**PA14_48610, asparagine synthase (glutamine-hydrolyzing), Pseudomonas aeruginosa**

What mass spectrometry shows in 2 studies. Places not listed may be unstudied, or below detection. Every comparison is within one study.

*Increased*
6 h vs 1 h of growth, in Pseudomonas aeruginosa PA14 liquid cultures: 2.6× (n=4)
10 h vs 1 h of growth, in Pseudomonas aeruginosa PA14 liquid cultures: 2.1× (n=4)

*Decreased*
10 µM calprotectin vs untreated, in Pseudomonas aeruginosa PA14 cells grown in metal-replete chemically defined medium: 2.3× (n=5)